## Golt1b Golgi transport 1B in Rattus norvegicus

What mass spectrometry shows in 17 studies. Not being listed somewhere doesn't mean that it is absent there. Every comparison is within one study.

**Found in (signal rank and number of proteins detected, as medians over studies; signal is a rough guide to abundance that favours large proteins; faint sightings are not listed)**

* cardiac fibroblasts — rank 990 of 2800 (1 study)
* cardiomyocytes — rank 1100 of 3000 (1 study)
* bone marrow mesenchymal stromal cells — rank 1800 of 7300 (1 study)
* RCS cells — rank 1800 of 3400 (1 study)
* cardiomyocyte-neuron co-culture — rank 1700 of 2500 (1 study)
* INS-1E cells — rank 3800 of 10000 (1 study)
* submandibular gland — rank 2600 of 4700 (1 study)
* liver — rank 2600 of 3800 (2 studies, 2400 to 2800)
* NR8383 cells — rank 3400 of 6000 (1 study)
* atrial cardiomyocytes — rank 3000 of 4400 (1 study)
* R28 cells — rank 2900 of 4200 (1 study)
* cultured neuronal cells — rank 3800 of 6300 (1 study)
* hippocampus — rank 4000 of 6800 (2 studies, 3100 to 4900)
* neurointermediate lobe of pituitary — rank 5400 of 7800 (1 study)

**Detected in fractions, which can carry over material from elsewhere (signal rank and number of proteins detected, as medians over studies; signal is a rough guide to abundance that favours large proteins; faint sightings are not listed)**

* INS-1E cells, membranes — rank 2000 of 9300 (1 study)

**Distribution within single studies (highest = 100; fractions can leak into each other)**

* fractions of INS-1E cells: membranes 100, whole 46, nucleus 28

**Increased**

* angiotumoroid (tumor cells plus microvascular fragments) vs tumor cell spheroid — angiotumoroids of primary rat breast tumor cells co-cultured with adipose-derived microvascular fragments in low-attachment culture vs spheroids of primary rat breast tumor cells grown in low-attachment culture — 1.9-fold (n=4)

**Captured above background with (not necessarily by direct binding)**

* UV crosslinking vs no UV, after pacSph labelling — streptavidin pull-downs of pacSph-labelled sphingolipid-protein complexes from Sgpl1-knockout rat Ins1E cells — 4-fold (n=4, technical repeats)

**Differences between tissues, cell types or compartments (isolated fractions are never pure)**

* membrane fraction vs total lysate — Rattus norvegicus INS-1E cells — 1.8-fold higher (n=3)
* nucleus vs total lysate — Rattus norvegicus INS-1E cells — 1.6-fold lower (n=3)